Plasmodium falciparum PF3D7_0923700, Uncharacterized protein [C0H554]

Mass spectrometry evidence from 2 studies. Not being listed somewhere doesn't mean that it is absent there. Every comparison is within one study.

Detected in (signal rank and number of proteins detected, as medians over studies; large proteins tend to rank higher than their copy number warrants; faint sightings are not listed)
- stage V gametocytes | rank 790 of 2300 (1 study)
- cultured cells | rank 2400 of 4100 (1 study)

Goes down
- DPL deletion vs wild type, day 6 — Plasmodium falciparum IGP2 gametocytes in cultured human red blood cells — 3.6× (n=4)
- DPL deletion vs wild type, day 9 — Plasmodium falciparum IGP2 gametocytes in cultured human red blood cells — 3.9× (n=4)
- DPL deletion vs wild type, day 12 — Plasmodium falciparum IGP2 gametocytes in cultured human red blood cells — 3.8× (n=4)